# Bop1, Ribosome biogenesis protein BOP1 in Mus musculus

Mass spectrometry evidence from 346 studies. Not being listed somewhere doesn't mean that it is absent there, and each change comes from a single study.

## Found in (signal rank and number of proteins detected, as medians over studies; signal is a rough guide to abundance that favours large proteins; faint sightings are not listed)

  CLU177 cells: no. 420 of 4100 (1 study)
  B16-F10 cells: no. 640 of 7400 (1 study)
  gastruloids: no. 600 of 5000 (1 study)
  BMA3.1A7 cells: no. 640 of 5500 (1 study)
  Pfa1 cells: no. 590 of 4100 (1 study)
  J774A.1 cells: no. 750 of 5900 (1 study)
  Ba/F3 cells: no. 680 of 4900 (3 studies, 540 to 940)
  activated CD4+ T cells: no. 730 of 4600 (2 studies, 560 to 900)
  Neuro-2a cells: no. 890 of 6900 (3 studies, 800 to 1100)
  activated B cells: no. 1000 of 7800 (2 studies, 650 to 1300)
  embryo: no. 860 of 5700 (1 study)
  spermatogonia: no. 900 of 5900 (2 studies, 720 to 1100)
  blood progenitor cells: no. 1100 of 8300 (1 study)
  immortalized bone marrow-derived macrophages: no. 800 of 4400 (5 studies, 710 to 1900)
  CGR8 cells: no. 940 of 6000 (1 study)
  kidney medullary cells: no. 790 of 4200 (1 study)
  IMG microglial cells: no. 1100 of 7700 (2 studies, 1000 to 1100)
  cytotoxic T cells: no. 1000 of 6600 (5 studies, 930 to 1100)
  pluripotent stem cells: no. 1100 of 7000 (1 study)
  T-cell blasts: no. 830 of 4100 (1 study)
  mIMCD-3 cells: no. 920 of 5100 (2 studies, 860 to 990)
  embryonic stem cells: no. 920 of 4900 (26 studies, middle half 700 to 1000)
  head: no. 1000 of 5800 (1 study)
  LM3 cells: no. 1000 of 5800 (1 study)
  embryo head: no. 1200 of 7400 (1 study)
  BV-2 cells: no. 1100 of 6100 (4 studies, 570 to 1600)
  E0771 cells: no. 1100 of 6000 (1 study)
  spermatocytes: no. 1200 of 7000 (1 study)
  AML cells: no. 1100 of 5600 (1 study)
  NIH-3T3 cells: no. 1000 of 4900 (7 studies, 860 to 1400)
  mammary tumor cells: no. 760 of 2700 (1 study)
  muscle satellite cells: no. 760 of 2700 (1 study)
  RAW264.7 cells: no. 1100 of 5300 (3 studies, 1000 to 1100)
  CD8+ T cells: no. 1200 of 6500 (15 studies, middle half 900 to 1400)
  iKras PDAC cells: no. 1100 of 5100 (1 study)
  immortalized macrophages: no. 930 of 3400 (2 studies, 670 to 1200)
  Th17 cells: no. 1100 of 4600 (2 studies, 960 to 1200)
  somites: no. 1400 of 7500 (1 study)
  primary myoblasts: no. 1200 of 5000 (2 studies, 730 to 1600)
  Th2 cells: no. 1400 of 7200 (2 studies, 870 to 1900)
  fibroblasts: no. 1300 of 6400 (2 studies, 1000 to 1600)
  ML-1 cells: no. 1400 of 7000 (1 study)
  Y1 cells: no. 1000 of 3400 (1 study)
  anterior presomitic mesoderm: no. 1500 of 7500 (1 study)
  colon epithelium (Mus musculus with Citrobacter rodentium): no. 1400 of 6300 (1 study)
  spleen T cells: no. 1000 of 3300 (1 study)
  small cell lung cancer cells: no. 1300 of 5700 (1 study)
  Hoxb8 progenitor cells: no. 1200 of 4800 (1 study)
  NCU10K cells: no. 1100 of 3600 (1 study)
  lineage-negative bone marrow cells: no. 1100 of 4000 (1 study)
  posterior presomitic mesoderm: no. 1600 of 7400 (1 study)
  spleen B cells: no. 1400 of 5900 (2 studies, 1300 to 1500)
  CD4+ T cells: no. 1600 of 7100 (7 studies, 1000 to 2500)
  blastocyst: no. 1300 of 4400 (3 studies, 1200 to 1800)
  hematopoietic progenitor cells: no. 1600 of 6600 (1 study)
  MEF cells: no. 1400 of 5100 (1 study)
  pancreatic cancer organoids: no. 1400 of 5100 (1 study)
  preCFU-E bone marrow progenitors: no. 1300 of 4400 (1 study)
  lung tumor-derived cells: no. 850 of 1800 (1 study)
  bone marrow pro/pre-B cells: no. 1300 of 4200 (1 study)
  T cells: no. 1600 of 6100 (3 studies, 1200 to 2700)
  colon epithelial cells: no. 1700 of 6800 (3 studies, 1100 to 2700)
  CT26 cells: no. 970 of 2100 (1 study)
  pancreatic cancer cells: no. 1800 of 7100 (1 study)
  embryonic fibroblasts: no. 1600 of 5300 (24 studies, middle half 1200 to 2300)
  LLC cells: no. 1600 of 5500 (1 study)
  lung adenocarcinoma cells: no. 1600 of 5500 (1 study)
  marginal zone B cells: no. 1500 of 4900 (1 study)
  splenic marginal zone B cells: no. 1500 of 4900 (1 study)
  cancer-associated fibroblasts: no. 1700 of 5500 (1 study)
  pancreatic epithelial cells: no. 1600 of 5400 (1 study)
  B cells: no. 1800 of 6800 (2 studies, 1800 to 1900)
  naive CD8+ T cells: no. 1600 of 4700 (2 studies, 680 to 2500)
  preMegE bone marrow progenitors: no. 1500 of 4200 (1 study)
  lymph node T cells: no. 1900 of 7000 (1 study)
  Pfa1 embryonic fibroblasts: no. 1000 of 1900 (1 study)
  bone marrow inflammatory monocytes: no. 1900 of 6700 (1 study)
  RIL-175 cells: no. 1000 of 1900 (1 study)
  naive CD4+ T cells: no. 1500 of 3800 (3 studies, 1200 to 2000)
  osteoclasts: no. 1400 of 3400 (1 study)
  spinal cord macrophages: no. 2200 of 8400 (1 study)
  MutuDC cells: no. 1900 of 6400 (1 study)
  Hepa 1-6 cells: no. 1900 of 6100 (2 studies, 1800 to 2100)
  intestinal organoids: no. 1800 of 5300 (2 studies, 1400 to 2100)
  MIN6 cells: no. 2300 of 8300 (1 study)
  gonadal white adipocytes: no. 2200 of 7600 (1 study)
  neocortex: no. 1800 of 5100 (1 study)
  thymus: no. 2300 of 7800 (3 studies, 2200 to 3100)
  neuroblastoma tumor: no. 2300 of 8200 (2 studies, 1200 to 3500)
  cortical neurons (Mus musculus with West Nile virus): no. 1800 of 4800 (1 study)
  EpH4 cells: no. 1100 of 1800 (1 study)
  bEnd.3 cells: no. 2000 of 5600 (1 study)
  bone marrow-derived macrophages: no. 2100 of 6200 (8 studies, middle half 2000 to 2500)
  hepatoma cells: no. 2500 of 8600 (1 study)
  cardiac endothelial cells: no. 1300 of 2100 (1 study)
  C2C12 myoblasts: no. 1200 of 1700 (1 study)
  AML12 cells: no. 1800 of 4100 (3 studies, 1500 to 1900)
  spleen: no. 2400 of 7000 (10 studies, middle half 2200 to 3500)
  muscle stem cells: no. 2200 of 5900 (2 studies, 1600 to 2800)
  tenocytes: no. 2300 of 6200 (1 study)
  small intestine epithelium: no. 1900 of 4200 (2 studies, 1600 to 2300)
  C2C12 cells: no. 2300 of 6100 (2 studies, 1600 to 3100)
  B16 cells: no. 2300 of 5600 (1 study)
  activated splenocytes: no. 2200 of 5000 (1 study)
  pre-B cells: no. 1700 of 3000 (2 studies, 1300 to 2000)
  neural stem cells: no. 1900 of 4000 (3 studies, 1100 to 2000)
  glomerulus: no. 2700 of 7400 (2 studies, 2600 to 2800)
  tail tendon: no. 1500 of 2300 (1 study)
  fetal liver HSPCs: no. 1900 of 3800 (1 study)
  retinal progenitor cells: no. 2200 of 4700 (1 study)
  kidney glomerulus: no. 3000 of 8800 (1 study)
  activated T cells: no. 1500 of 2300 (1 study)
  natural killer cells: no. 2200 of 4600 (2 studies, 1500 to 2800)
  intestinal crypts: no. 2000 of 3800 (2 studies, 1500 to 2500)
  ovary: no. 2700 of 6900 (2 studies, 2500 to 3000)
  bone marrow monocytes: no. 2100 of 4100 (1 study)
  bone marrow-derived dendritic cells: no. 2000 of 3200 (1 study)
  reprogrammed hepatocytes: no. 2100 of 3800 (1 study)
  femur: no. 2700 of 6200 (1 study)
  γδT17 cells: no. 2700 of 6100 (1 study)
  round spermatids: no. 2700 of 6100 (2 studies, 2400 to 3000)
  intestinal epithelial cells: no. 3000 of 7300 (1 study)
  paw skin: no. 3000 of 6900 (2 studies, 2900 to 3100)
  microglia: no. 2900 of 6700 (6 studies, 690 to 4400)
  forearm bone: no. 2900 of 6400 (1 study)
  lung fibroblasts: no. 3100 of 7100 (1 study)
  induced regulatory T cells: no. 2300 of 3800 (1 study)
  liver sinusoidal endothelial cells: no. 3000 of 6500 (1 study)
  pericytes: no. 2700 of 5000 (1 study)
  colon (Mus musculus with Citrobacter rodentium): no. 2600 of 4700 (1 study)
  pelvis: no. 3000 of 6100 (1 study)
  peritoneal exudate cells: no. 2600 of 4700 (1 study)
  Paneth cells: no. 2600 of 4600 (1 study)
  macrophages: no. 2800 of 5500 (2 studies, 2000 to 3600)
  mast cells: no. 3100 of 6600 (1 study)
  Paneth cells (Mus musculus with Salmonella enterica): no. 2600 of 4600 (1 study)
  small intestine: no. 3200 of 6900 (1 study)
  N9 microglia: no. 3100 of 6300 (1 study)
  testis: no. 3500 of 7800 (4 studies, 1900 to 4900)
  peritoneal mast cells: no. 2700 of 4700 (1 study)
  ileum: no. 3100 of 6100 (1 study)
  preosteoclasts: no. 3000 of 5600 (1 study)
  cortical neurons: no. 3100 of 6000 (5 studies, 1500 to 3900)
  colon: no. 3800 of 8800 (3 studies, 2600 to 4200)
  GT1-7 cells: no. 2600 of 4200 (1 study)
  primary neurons: no. 3900 of 9200 (1 study)
  embryonic cerebral cortex: no. 3200 of 6200 (2 studies, 2900 to 3500)
  peritoneal macrophages: no. 3400 of 6800 (1 study)
  alveolar macrophages: no. 2600 of 4000 (1 study)
  forebrain excitatory neurons: no. 2800 of 4700 (1 study)
  podocytes: no. 3600 of 7400 (1 study)
  NSC-34 cells: no. 3300 of 6300 (1 study)
  MH22a cells: no. 3400 of 6300 (1 study)
  lung tumor: no. 3000 of 5000 (2 studies, 2400 to 3700)
  lung: no. 3400 of 6300 (5 studies, 2200 to 5800)
  cerebellum: no. 3300 of 6000 (1 study)
  cultured microglia: no. 3600 of 7000 (1 study)
  pancreas: no. 3800 of 7400 (2 studies, 3400 to 4100)
  hepatocytes: no. 3600 of 6600 (3 studies, 1200 to 3800)
  jejunum: no. 3300 of 5400 (3 studies, 2300 to 3700)
  liver-recruited macrophages: no. 3100 of 4600 (1 study)
  bone marrow: no. 4000 of 7600 (2 studies, 3600 to 4300)
  calvaria: no. 3100 of 4600 (1 study)
  glomeruli: no. 4500 of 9700 (1 study)
  distal colon: no. 3500 of 6000 (1 study)
  proximal colon: no. 3600 of 5900 (1 study)
  spinal cord neural stem cells: no. 3500 of 5400 (1 study)
  retina: no. 3900 of 6700 (4 studies, 2500 to 4500)
  thoracic aorta: no. 4300 of 7900 (1 study)
  splenic red pulp macrophages: no. 3900 of 6400 (1 study)
  liver: no. 4000 of 6800 (19 studies, middle half 3100 to 4300)
  skin fibroblasts: no. 3600 of 5400 (1 study)
  visceral adipose tissue: no. 4700 of 8700 (1 study)
  large intestine: no. 4300 of 7300 (1 study)
  blood myeloid cells: no. 3900 of 6000 (1 study)
  mini-oocytes: no. 4000 of 6000 (1 study)
  subcutaneous adipose tissue: no. 4800 of 8700 (1 study)
  pancreatic islets: no. 4800 of 8500 (2 studies, 4600 to 5000)
  brown adipose tissue: no. 4700 of 7900 (1 study)
  hippocampus: no. 4700 of 7800 (2 studies, 4500 to 4800)
  brain: no. 4400 of 6800 (4 studies, 2800 to 5400)
  stomach: no. 4800 of 7700 (3 studies)
  kidney tubules: no. 4400 of 6600 (1 study)
  spinal cord stem cell cultures: no. 4900 of 7700 (1 study)
  intestine: no. 5100 of 7800 (2 studies, 4900 to 5200)
  cerebral cortex: no. 5300 of 7900 (2 studies, 4600 to 6000)

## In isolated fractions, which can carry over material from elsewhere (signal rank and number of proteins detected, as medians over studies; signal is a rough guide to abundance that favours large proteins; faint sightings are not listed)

  embryonic stem cells, mitotic chromosomes: no. 200 of 3100 (1 study)
  embryonic stem cells, chromatin: no. 220 of 3400 (6 studies, 140 to 490)
  pluripotent stem cells, chromatin: no. 300 of 5600 (1 study)
  early differentiated embryonic stem cells, chromatin: no. 340 of 4200 (1 study)
  epiblast stem cells, chromatin: no. 370 of 4000 (1 study)
  embryonic stem cells, nucleus: no. 450 of 4900 (2 studies, 340 to 560)
  stem cells, chromatin: no. 490 of 4600 (1 study)
  leptotene/zygotene spermatocytes, chromatin: no. 420 of 1700 (1 study)
  liver, nucleus: no. 620 of 2800 (1 study)
  liver, pericentric heterochromatin: no. 580 of 2100 (1 study)
  iKras PDAC cells, RNA-bound proteins (OOPS interface): no. 600 of 2200 (1 study)
  brain, nucleus: no. 880 of 3100 (1 study)
  hepatic stellate cells, membranes: no. 1000 of 3900 (1 study)
  mesothelial cells, membranes: no. 1300 of 6000 (1 study)
  bone marrow, membranes: no. 1800 of 8900 (1 study)
  C2C12 cells, nucleus: no. 1500 of 5800 (1 study)
  bone marrow, cytoplasm: no. 2300 of 8000 (1 study)

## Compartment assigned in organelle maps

  nucleus: liver, RAW264.7 cells
  nucleus, non-chromatin: E14TG2a cells

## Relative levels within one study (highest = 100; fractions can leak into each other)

  liver 100, kidney 81, brain 46
  blastocyst 100, morula 51, 8-cell embryo 37, 4-cell embryo 25, down to late 1-cell embryo 5
  BV-2 cells 100, microglia 43, cultured microglia 17
  paw skin 100, dorsal root ganglion 34, dorsal spinal cord 29, sciatic nerve 26

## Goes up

  LPS + IL-4 stimulation vs naive [primary B cells from mouse lymph nodes, activated in culture]: 3.2-fold (n=3)
  activated vs naive [primary B cells from mouse lymph nodes]: 3.8-fold (n=3)
  LPS and IL-4 (24 h) vs naive [CD19+ B cells sorted from lymph nodes of adult C57BL/6 mice]: 2.6-fold (n=3)
  anti-CD40 + IL-4 (40 h) vs naive [B cells purified from lymph nodes of adult C57BL/6 mice]: 2.4-fold (n=3)
  anti-IgM (40 h) vs naive [B cells purified from lymph nodes of adult C57BL/6 mice]: 1.9-fold (n=3)
  anti-IgM + anti-CD40 (40 h) vs naive [B cells purified from lymph nodes of adult C57BL/6 mice]: 2.3-fold (n=3)
  anti-IgM + anti-CD40 + IL-4 (40 h) vs naive [B cells purified from lymph nodes of adult C57BL/6 mice]: 2.4-fold (n=3)
  anti-IgM + IL-4 (40 h) vs naive [B cells purified from lymph nodes of adult C57BL/6 mice]: 2.2-fold (n=3)
  blastocyst vs full-grown oocyte [blastocysts from C57BL/6J female x PWK/PhJ male mice, cultured in vitro from 8-cell embryos vs full-grown oocytes of C57BL/6J female mice]: quantified only in Blastocyst (n=2)
  leukemia with heterozygous mutant IL7R vs control pro/pre-B cells [sorted CD45-intermediate B220-intermediate IgM-negative pro- and pre-B cell precursors from bone marrow of mice]: 1.7-fold (n=3)
  leukemia with homozygous mutant IL7R vs control pro/pre-B cells [sorted CD45-intermediate B220-intermediate IgM-negative pro- and pre-B cell precursors from bone marrow of mice]: 1.7-fold (n=3)
  CD3/CD28 stimulation for 48 h vs not stimulated, Foxk1 knockout [CD8+ T cells from wild-type mice]: 1.7-fold (n=4)
  wild-type C. rodentium-attached cells (6 dpi) vs uninfected [EpCAM+ colonic epithelial cells sorted from distal colon of C57BL/6 mice]: 1.7-fold (n=3)
  CRM12 C. rodentium-attached cells (6 dpi) vs uninfected [EpCAM+ colonic epithelial cells sorted from distal colon of C57BL/6 mice]: 1.9-fold (n=3)
  CYLD-deficient vs wild-type, day 4 of reprogramming [mouse embryonic fibroblasts and early iPSC colonies during reprogramming with Yamanaka factors]: 1.7-fold (n=3)
  day 3 vs day 0 of reprogramming, CYLD-deficient [mouse embryonic fibroblasts and early iPSC colonies during reprogramming with Yamanaka factors]: 1.8-fold (n=3)
  heterozygous Chchd10 mutant knock-in vs wild type [heart tissue of mice]: 1.9-fold (n=4)
  wild-type Citrobacter rodentium infection vs uninfected [intestinal epithelial cells isolated from the colon of mice]: 2-fold (n=2)
  sepsis-associated acute kidney injury vs sepsis without kidney injury, both 24 h after LPS [kidney of adult male C57BL/6 mice]: 1.6-fold (n=6)
  ischemia-reperfusion injury vs sham, both on control diet [kidney of male mice]: 1.6-fold (n=3)
  ischemia-reperfusion injury vs sham, both on methionine-deprived diet [kidney of male mice]: 1.8-fold (n=3)
  liver-specific Lonp1 knockout vs wild type [liver of mice]: 1.8-fold (n=3)
  day 21 vs day 7 of osteogenic differentiation [matrix vesicles isolated from extracellular matrix of MC3T3-E1 mouse osteoblast cultures]: 1.8-fold (n=3)
  24 h activation with anti-CD3/CD28 vs resting, young mice [naive CD4+ T cells purified from spleens of mice]: 2.1-fold (n=3)
  Mov10l1 conditional knockout vs littermate control [testes of adult mice]: 2.8-fold (n=5)

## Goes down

  4 weeks vs 1 week of age [brain of C57BL/6J mice]: 1.7-fold (n=9)
  C. rodentium-attached vs non-attached cells, wild-type infection at 6 dpi [EpCAM+ colonic epithelial cells sorted from distal colon of C57BL/6 mice]: 2-fold (n=3)
  C. rodentium-attached vs non-attached cells, CRM12 infection at 6 dpi [EpCAM+ colonic epithelial cells sorted from distal colon of C57BL/6 mice]: 1.5-fold (n=3)
  2i + LIF medium vs serum + LIF medium [chromatin purified by SPACE from 46C mouse embryonic stem cells]: 1.8-fold (n=2)
  day 4 neutrophils vs day 0 progenitors, control cells [neutrophils differentiated from mouse Hoxb8 cells for 4 days vs mouse Hoxb8 cell-derived progenitors, before differentiation]: 4.4-fold (n=3)
  differentiated enterocyte-like state (Wnt inhibition with IWP-2) vs crypt-like state (Wnt stimulation with CHIR99021) [mini-gut organoids grown from mouse Lgr5+ intestinal stem cells in Matrigel]: 2.2-fold (n=3)
  differentiated (Wnt inhibition, IWP-2) vs crypt-like (Wnt stimulation, CHIR99021) [mini-gut organoids grown in Matrigel from mouse Lgr5+ intestinal stem cells]: 2.2-fold (n=3)
  4 weeks vs 1 week of age [kidney of C57BL/6J mice]: 2.4-fold (n=10)
  poly(I:C) (10 µg/ml, 24 h) vs untrained [macrophages differentiated in culture from mouse Hoxb8 progenitors with M-CSF]: 1.9-fold (n=4)
  valinomycin with oleic acid vs valinomycin alone [mouse NIH-3T3 fibroblasts]: 2.7-fold (n=3)

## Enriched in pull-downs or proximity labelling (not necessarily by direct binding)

  flow-sorted mitotic chromosomes vs mitotic lysate pellet [mitotic lysate pellet of metaphase-arrested mouse E14Tg2a embryonic stem cells]: 4.2-fold (n=3)
  TET1 pull-down from wild-type cells vs Tet1 knockout cells [anti-TET1 ChIP-MS pull-downs from mouse embryonic stem cells grown in serum plus LIF]: quantified only in wild type (n=3)
  EU-labelled vs no-EU control, 0 h of NANOG degradation [EU-RNA click-chemistry pull-downs from mouse embryonic stem cells]: 2.1-fold (n=3)
  MCM2-TurboID pull-down vs control [streptavidin pull-downs of biotinylated proteins from S-phase synchronized mouse NIH3T3 cells]: 13-fold (n=2)
  POLE3-TurboID pull-down vs control [streptavidin pull-downs of biotinylated proteins from S-phase synchronized mouse NIH3T3 cells]: 8.5-fold (n=2)
  p3xFlag-HMGB1 pull-down vs non-tagged HMGB1 control, both LPS-treated [anti-FLAG pull-downs from culture supernatant of mouse SIM-A9 microglial cells with doxycycline-induced HMGB1 expression]: 2.8-fold (n=3)
  EED pull-down from wild-type vs Eed knockout cells [anti-EED pull-downs from mouse trophoblast stem cells]: 6.4-fold (n=3)

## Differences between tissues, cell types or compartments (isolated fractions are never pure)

  CD11b-high vs CD11b-low precursors, both from control mice [Mus musculus bone marrow monocytes]: 1.7-fold lower (n=4)
  brain capillary fraction vs whole brain lysate [Mus musculus]: 2.1-fold higher (n=4)
  villi vs crypts, both pair-fed [Mus musculus]: 2.4-fold lower (n=7)
  kidney vs brain [Mus musculus]: 1.8-fold higher (n=2)
  liver vs brain [Mus musculus]: 2.2-fold higher (n=2)
  epithelial cell-enriched fraction vs whole jejunum tissue [Mus musculus]: 1.5-fold higher (n=9)
  TIS vs parental cell lysate [Mus musculus T-cell blasts]: 25-fold lower (n=3)
  exosomes vs parental cell lysate [Mus musculus T-cell blasts]: 16-fold lower (n=3)
  TIS vs parental cell lysate [Mus musculus T-cell blasts]: 18-fold lower (n=3)
  exosomes vs parental cell lysate [Mus musculus T-cell blasts]: 2.5-fold lower (n=3)

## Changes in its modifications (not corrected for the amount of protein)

  S11 phosphorylation (P97452): dexamethasone vs untreated, both insulin-stimulated [mouse 3T3-L1 adipocytes differentiated in culture]: 1.6-fold higher (n=4)
  S11 phosphorylation (P97452): 72 h of epiblast-like cell induction vs untreated [mouse embryonic stem cells (E14TG2a) differentiated towards epiblast-like cells]: 2.3-fold higher (n=4)
  S84 phosphorylation (P97452): JAK2 V617F vs wild-type JAK2, both untreated [mouse Ba/F3 pro-B cells expressing JAK2]: 2.5-fold higher (n=4)
  S84 phosphorylation (P97452): EPO vs untreated, wild-type JAK2 [mouse Ba/F3 pro-B cells expressing JAK2]: 1.8-fold higher (n=4)
  S84 phosphorylation (P97452): etoposide (0.5 µM, 4 h) vs untreated [mouse embryonic stem cells grown in SILAC medium]: 2.6-fold higher (n=2)
  S84 phosphorylation (UID86252): 0.1 Gy X-rays vs unirradiated, 5 min after irradiation [mouse IB10 embryonic stem cells]: 2.3-fold lower (n=6)
  S84 phosphorylation (UID86252): 1 Gy X-rays vs unirradiated, 5 min after irradiation [mouse IB10 embryonic stem cells]: 2.1-fold lower (n=6)